**Intracellular metabolite changes in human BT-474 breast cancer cells after 40 µM Fasnall**

Researchers treated BT-474 breast cancer cells with a high dose of Fasnall (40 µM) or vehicle for 24 h and profiled intracellular polar metabolites by targeted HILIC LC-MS in negative mode. The study argues that Fasnall inhibits respiratory Complex I rather than acting primarily on fatty acid synthase.

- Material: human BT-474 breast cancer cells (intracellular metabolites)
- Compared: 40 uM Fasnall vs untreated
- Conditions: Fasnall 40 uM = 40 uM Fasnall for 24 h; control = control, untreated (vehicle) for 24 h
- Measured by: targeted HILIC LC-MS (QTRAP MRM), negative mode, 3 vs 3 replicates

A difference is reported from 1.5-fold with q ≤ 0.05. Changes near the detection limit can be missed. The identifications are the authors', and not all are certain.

Of 82 compounds compared, 20 were higher and 26 lower in “Fasnall 40 uM” than in “control”.

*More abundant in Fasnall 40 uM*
Compound	Fold change	Same direction in
Cystine	18-fold	3/3
Lactic acid	14-fold	3/3
Glycerol 3-phosphate	12-fold	3/3
Uridine	5.6-fold	3/3
Malonic acid	5.3-fold	3/3
Arginine	4.9-fold	3/3
Phenylalanine	4.6-fold	3/3
Beta-Alanine	4.3-fold	3/3
Palmitic acid	4.2-fold	3/3
Citrulline	3.7-fold	3/3
Xanthine	3.2-fold	3/3
AMP	3-fold	3/3
Stearic acid	3-fold	3/3
Palmitoleic acid	2.9-fold	3/3
GMP	2.8-fold	3/3
Alanine	2.3-fold	3/3
Myristic acid	1.9-fold	3/3
Uric acid	1.8-fold	3/3
Asparagine	1.7-fold	3/3
3-Hydroxybutyric acid	1.6-fold	3/3

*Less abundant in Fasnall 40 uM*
Compound	Fold change	Same direction in
Phosphocreatine	46-fold	3/3
UTP	23-fold	3/3
cis-Aconitic acid	21-fold	3/3
UDP-glucose	21-fold	3/3
Succinic acid or Methylmalonic acid	12-fold	3/3
Succinic acid	12-fold	3/3
O-Phosphoserine	11-fold	3/3
Oxaloacetic acid	10-fold	3/3
Citric acid or Isocitric acid	6.4-fold	3/3
Isocitric acid	5.5-fold	3/3
Glycerol 2-phosphate	5.1-fold	3/3
Citric acid	5-fold	3/3
UDP	5-fold	3/3
Malic acid	4.8-fold	3/3
Fumaric acid	4.5-fold	3/3
Butyryl-CoA	3.9-fold	3/3
Propionyl-CoA	3.7-fold	3/3
Orotic acid	3.4-fold	3/3
2-Oxoglutaric acid	3.1-fold	3/3
NADP+	2-fold	3/3
NAD+	1.7-fold	3/3
UDP-N-acetylglucosamine	1.7-fold	3/3
Glucose 1-phosphate	1.6-fold	3/3
Taurine	1.6-fold	3/3
Coenzyme A	1.6-fold	3/3
FAD	1.5-fold	3/3

Phosphocreatine, UTP and UDP-glucose collapse along with TCA cycle intermediates, while lactic acid and glycerol 3-phosphate climb, which indicates a severe energetic and redox shift. Free palmitic, stearic and palmitoleic acids rise, an unexpected direction for a true FASN inhibitor. At this dose some changes may reflect general cell stress.